**CAR 8:0**

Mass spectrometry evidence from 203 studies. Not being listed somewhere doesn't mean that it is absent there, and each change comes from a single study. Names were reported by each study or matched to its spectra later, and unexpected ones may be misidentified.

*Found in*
* blood plasma (Homo sapiens) — 44 studies
* blood serum (Homo sapiens) — 19 studies
* liver (Mus musculus) — 17 studies
* blood serum (Mus musculus) — 15 studies
* blood plasma (Mus musculus) — 11 studies
* urine (Homo sapiens) — 5 studies
* skeletal muscle (Mus musculus) — 5 studies
* heart (Mus musculus) — 5 studies
* liver (Homo sapiens) — 4 studies
* brain (Mus musculus) — 4 studies
* cecal contents (Mus musculus) — 4 studies
* blood plasma (Rattus norvegicus) — 4 studies
* blood (Homo sapiens) — 3 studies
* feces (Homo sapiens) — 3 studies
* cerebrospinal fluid (Homo sapiens) — 3 studies
* left ventricle (Homo sapiens) — 3 studies
* bone marrow (Mus musculus) — 3 studies
* soleus muscle (Mus musculus) — 3 studies
* lung (Mus musculus) — 3 studies
* blood serum (Rattus norvegicus) — 3 studies
* liver (Rattus norvegicus) — 3 studies
* skeletal muscle (Bos taurus) — 2 studies
* skeletal muscle (Homo sapiens) — 2 studies
* feces (Mus musculus) — 2 studies
* red blood cells (Mus musculus) — 2 studies
* kidney (Mus musculus) — 2 studies
* spleen (Mus musculus) — 2 studies
* bone marrow-derived macrophages (Mus musculus) — 2 studies
* gastrocnemius muscle (Mus musculus) — 2 studies
* right ventricle (Ovis aries) — 2 studies
* right ventricle (Rattus norvegicus) — 2 studies
* blood serum (Bos taurus) — 1 study
* blood serum (Canis lupus familiaris) — 1 study
* larva (Danio rerio) — 1 study
* embryo (Danio rerio) — 1 study
* scalp (Homo sapiens) — 1 study
* glioma neurospheres (Homo sapiens) — 1 study
* GSC 8-11 cells (Homo sapiens) — 1 study
* prostate (Homo sapiens) — 1 study
* muscle (Homo sapiens) — 1 study
* breast milk (Homo sapiens) — 1 study
* skin fibroblasts (Homo sapiens) — 1 study
* blood serum (Homo sapiens with Plasmodium falciparum) — 1 study
* fibroblasts (Homo sapiens) — 1 study
* platelets (Homo sapiens) — 1 study
* MCF7 cells (Homo sapiens) — 1 study
* subcutaneous adipose tissue (Homo sapiens) — 1 study
* visceral adipose tissue (Homo sapiens) — 1 study
* jejunum lumen (Homo sapiens) — 1 study
* melanoma xenograft tumor (Homo sapiens with Mus musculus) — 1 study
* induced pluripotent stem cells (Homo sapiens) — 1 study
* pluripotent stem cells (Homo sapiens) — 1 study
* definitive endoderm (Homo sapiens) — 1 study
* anterior foregut endoderm (Homo sapiens) — 1 study
* lung progenitor cells (Homo sapiens) — 1 study
* induced neurons (Homo sapiens) — 1 study
* HOG cells (Homo sapiens) — 1 study
* neutrophils (Homo sapiens) — 1 study
* thyroid (Homo sapiens) — 1 study
* amniotic fluid (Homo sapiens) — 1 study
* BT-474 cells (Homo sapiens) — 1 study
* MDA-MB-453 cells (Homo sapiens) — 1 study
* lung tumor (Homo sapiens) — 1 study
* iPSC-derived microglia (Homo sapiens) — 1 study
* vitreous humor (Homo sapiens) — 1 study
* IMR-90 cells (Homo sapiens) — 1 study
* red blood cells (Homo sapiens) — 1 study
* clear cell renal cell carcinoma (Homo sapiens) — 1 study
* kidney (Homo sapiens) — 1 study
* adrenal gland (Mus musculus) — 1 study
* eye (Mus musculus) — 1 study
* CD8 T cells (Mus musculus) — 1 study
* quadriceps muscle (Mus musculus) — 1 study
* hypothalamus (Mus musculus) — 1 study
* nucleus accumbens (Mus musculus) — 1 study
* cecal contents (Mus musculus with Clostridioides difficile) — 1 study
* epididymal adipose tissue (Mus musculus) — 1 study
* cerebral cortex (Mus musculus) — 1 study
* blood (Mus musculus) — 1 study
* anterior cortex (Mus musculus) — 1 study
* soft tissue sarcoma (Mus musculus) — 1 study
* cecal contents (Mus musculus with Bacteroides thetaiotaomicron) — 1 study
* cecal contents (Mus musculus with Clostridium sporogenes) — 1 study
* cecal contents (Mus musculus with Citrobacter portucalensis) — 1 study
* feces (Mus musculus with Bacteroides thetaiotaomicron) — 1 study
* feces (Mus musculus with Clostridium sporogenes) — 1 study
* feces (Mus musculus with Anaerostipes sp.) — 1 study
* feces (Mus musculus with Citrobacter portucalensis) — 1 study
* blood serum (Mus musculus with Citrobacter portucalensis) — 1 study
* blood plasma (Mus musculus with Plasmodium chabaudi) — 1 study
* urine (Mus musculus) — 1 study
* heart ventricle (Mus musculus) — 1 study
* CD4+ T cells (Mus musculus) — 1 study
* duodenum (Mus musculus) — 1 study
* colon (Mus musculus) — 1 study
* skeletal muscle (tibialis anterior) (Mus musculus) — 1 study
* skeletal muscle (upper arm) (Mus musculus) — 1 study
* cecum (Mus musculus with Escherichia coli) — 1 study
* cecum (Mus musculus) — 1 study
* intestinal epithelial cells (Mus musculus) — 1 study
* large intestine contents (Mus musculus) — 1 study
* CAR-T cells (Mus musculus) — 1 study
* stomach contents (Mus musculus) — 1 study
* proximal small intestine contents (Mus musculus) — 1 study
* feces (Mus musculus with Limosilactobacillus reuteri) — 1 study
* liver tumor (Mus musculus) — 1 study
* bronchoalveolar lavage fluid (Mus musculus) — 1 study
* extensor digitorum longus muscle (Mus musculus) — 1 study
* small cell lung cancer cells (Mus musculus) — 1 study
* blood serum (Oncorhynchus mykiss) — 1 study
* skeletal muscle (Oryctolagus cuniculus) — 1 study
* intestine (Rattus norvegicus) — 1 study
* hippocampus (Rattus norvegicus) — 1 study
* cortex (Rattus norvegicus) — 1 study
* hypothalamus (Rattus norvegicus) — 1 study
* gastrocnemius muscle (Rattus norvegicus) — 1 study
* skeletal muscle (vastus lateralis) (Rattus norvegicus) — 1 study
* heart (Rattus norvegicus) — 1 study
* kidney (Rattus norvegicus) — 1 study
* adrenal gland (Rattus norvegicus) — 1 study
* colon (Rattus norvegicus) — 1 study
* spleen (Rattus norvegicus) — 1 study
* ovary (Rattus norvegicus) — 1 study
* lung (Rattus norvegicus) — 1 study
* small intestine (Rattus norvegicus) — 1 study
* brown adipose tissue (Rattus norvegicus) — 1 study
* white adipose tissue (Rattus norvegicus) — 1 study
* vena cava (Rattus norvegicus) — 1 study
* small intestine lumen (microbial community with Homo sapiens) — 1 study
* stool (microbial community with Homo sapiens) — 1 study
* feces (microbial community with Homo sapiens) — 1 study

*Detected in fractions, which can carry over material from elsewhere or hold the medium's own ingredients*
* breast milk, fat fraction (Homo sapiens) — 1 study
* breast milk, skim fraction (Homo sapiens) — 1 study
* endometrial mesenchymal stem cells, culture medium (Homo sapiens) — 1 study
* BT-474 cells, culture medium (Homo sapiens) — 1 study
* culture medium (Homo sapiens) — 1 study

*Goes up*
* blood plasma of women with breast cancer vs blood plasma of women; stage 1 breast cancer vs healthy controls: 1.7x (n=19)
* plasma of young adult volunteers; immediately after 90-minute run vs before run: 2.7x (n=19)
* plasma of mice bearing A375 human melanoma xenografts; LCT-MCT ketogenic diet vs control diet: 1.7x (n=10)
* plasma of mice bearing WM3000 human melanoma xenografts; LCT-MCT ketogenic diet vs control diet: 1.7x (n=12)
* plasma of mice bearing WM3311 human melanoma xenografts; LCT-MCT ketogenic diet vs control diet: 2.7x (n=10)
* plasma of mice bearing WM47 human melanoma xenografts; LCT-MCT ketogenic diet vs control diet: 2.4x (n=7)
* plasma of male Yorkshire swine; DCBI injury and hemorrhagic shock vs sham, 0 min after end of shock: 2.3x (n=5)
* blood plasma of untrained adult men in the moderate-intensity exercise arm; immediately after moderate-intensity exercise vs before exercise: 1.8x (n=9)
* blood plasma of untrained adult men in the moderate-intensity exercise arm; 3 h after moderate-intensity exercise vs before exercise: 2.6x (n=9)
* serum of pet dogs; diabetic vs healthy, both fasted: 1.8x (n=9)
* serum of adult mice; fasted vs fed in TgL mice after tamoxifen: 2.6x (n=4)
* bone marrow of adult male C57BL/6J mice; high-fat diet vs normal diet: 2x (n=3)
* cecal contents of 129S1/SvImJ mice; metronidazole vs placebo, both on high-fat diet: quantified only in 129J HFD metronidazole (n=4)
* cecal contents of 129S1/SvImJ mice; vancomycin vs placebo, both on high-fat diet: quantified only in 129J HFD vancomycin (n=4)
* cecal contents of C57BL/6J mice; metronidazole vs placebo, both on high-fat diet: 170x (n=4)
* cecal contents of C57BL/6J mice; vancomycin vs placebo, both on high-fat diet: 110x (n=4)
* luminal contents of the cecum of C57BL/6 mice; amoxicillin vs vehicle: 15x (n=6)
* luminal contents of the colon of C57BL/6 mice; amoxicillin vs vehicle: 12x (n=5)
* feces of female C57BL/6J mice bearing subcutaneous tumors; grain-based chow vs low-fiber purified diet, both with anti-PD-1: 2.6x (n=6)
* heart of adult female NSG mice; Fasnall (6 h) vs control: 1.7x (n=3)
* human HOG oligodendroglioma cells expressing empty vector; BAY 2402234 vs DMSO, in empty-vector cells: 1.7x (n=8)
* intestine of rats after sham surgery; glycerol trioleate gavage vs water gavage, both after sham surgery: 1.7x (n=8)
* liver of adult 129 background mice on standard chow; Sirt5 knockout vs wild type: 2x (n=8)
* liver of adult female NSG mice; Fasnall (1 h) vs control: 2x (n=3)
* liver of adult female NSG mice; Fasnall (6 h) vs control: 2.3x (n=3)
* liver of male obese-prone CD Sprague Dawley rats fed a high-fat/high-sucrose diet; GalNAc-siChREBP vs GalNAc-siCtrl: 1.8x (n=4)
* right ventricle heart tissue of near-term fetal and newborn sheep; newborn (day of birth) vs near-term fetus (gestational day 142): 4.8x (n=7)
* right ventricular free wall of adult male rats; SC144 vs vehicle, both in monocrotaline rats: 1.9x (n=10)
* soleus muscle of mice; treated diabetic vs untreated diabetic: 1.8x (n=5)

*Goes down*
* blood plasma of healthy adults with overweight or obesity; low-dose glucagon infusion 4 h vs before infusion: 2x (n=11)
* lithium-heparin plasma of women with ER+/HER2- primary breast cancer; fulvestrant plus enzalutamide at cycle 4 day 1 vs baseline: 1.6x (n=30)
* human blood plasma; pancreatic cancer vs healthy: 1.5x (n=104)
* blood plasma of untrained adult men in the sprint-interval exercise arm; immediately after sprint-interval exercise vs before exercise: 1.9x (n=10)
* serum of adult people; Crohn disease vs non-IBD controls: 2.4x (n=20)
* human BT-474 breast cancer cells (intracellular metabolites); 40 uM Fasnall vs untreated: 3x (n=3)
* CD8 T cells purified from mice 7 days after bone marrow transplantation; graft-versus-host disease vs control: 2.5x (n=3)
* cecal contents of adult male Swiss Webster mice; Bacteroides thetaiotaomicron mono-colonization vs germ-free: 1.7x (n=4)
* cecal contents of adult male Swiss Webster mice; Clostridium sporogenes mono-colonization vs germ-free: 2x (n=4)
* feces of adult male Swiss Webster mice; Clostridium sporogenes mono-colonization vs germ-free: 2x (n=4)
* feces of infants and young children; age 24 months vs birth: 34x (n=40)
* cultured human fibroblasts from patients; 5 days low serum vs standard culture, patient fibroblasts: 6.6x (n=7)
* cultured human fibroblasts from patients; 5 days low serum vs standard culture, control fibroblasts: 4.3x (n=7)
* heart of adult male F344 rats; 8 weeks of endurance training vs sedentary control: 2x (n=5)
* heart ventricle of male mice; Rev-erbα/β cardiomyocyte knockout vs wild type, both on chow diet: 16x (n=3)
* heart ventricle of male mice; Rev-erbα/β cardiomyocyte knockout vs wild type, both on high-fat high-sucrose diet: 17x (n=3)
* heart ventricles of 10-week-old male mice; Rev-erb alpha/beta cardiomyocyte knockout vs wild type, both harvested at ZT6: 3.3x (n=3)
* heart ventricles of 10-week-old male mice; ZT18 vs ZT6 in wild type: 2.6x (n=3)
* intestinal epithelial cells from the proximal small intestine of adult Dars2 fl/fl mice; Dars2 knockout vs control, both Dars2 fl/fl mice given tamoxifen: 3.3x (n=8)
* whole 5 dpf zebrafish larvae (pools of 10); CID661578 (10 µM, 24 h) vs DMSO: 1.7x (n=6)
* red blood cells of mice; 7 Gy irradiation vs not irradiated, after saline infusion: 4.2x (n=4)
* red blood cells of mice; 8 Gy irradiation vs not irradiated, after saline infusion: 3.6x (n=4)
* red blood cells of mice; 9 Gy irradiation vs not irradiated, after saline infusion: 5.6x (n=4)
* red blood cells of mice; 10 Gy irradiation vs not irradiated, after saline infusion: 5.9x (n=4); this study has 6 more such comparisons
* red blood cells of adult male C57BL/6 mice; Prdx2 knockout vs wild type, biotin-labelled cells at 15 days: 2.1x (n=4)
* red blood cells of adult male C57BL/6 mice; Prdx2 knockout vs wild type, biotin-labelled cells at 20 days: 1.8x (n=4)
* red blood cells of adult male C57BL/6 mice; 20 days vs 8 days after biotin labelling, Prdx2 knockout biotin-labelled cells: 2x (n=4)
* skeletal muscle biopsies from obese adults; high vs low adipose fatty acid release rate: 2.1x (n=8)
* gastrocnemius muscle of adult rabbits fed a high-fat diet for 16 weeks; LPL transgenic vs wild type, both on a high-fat diet: 2.2x (n=9)
* cooked pectoralis profundus muscle of Black Angus cattle; pasture-finished vs grain-finished: 1.5x (n=18)
* spleen of mice; 9 Gy irradiation vs not irradiated, both saline-infused: 2x (n=4)
* spleen of mice; 10 Gy irradiation vs not irradiated, both saline-infused: 2x (n=4)
* spleen of mice; 11 Gy irradiation vs not irradiated, both saline-infused: 2.6x (n=4)
* spleen of mice; 11 Gy irradiation vs not irradiated, both iron-infused: 2x (n=5)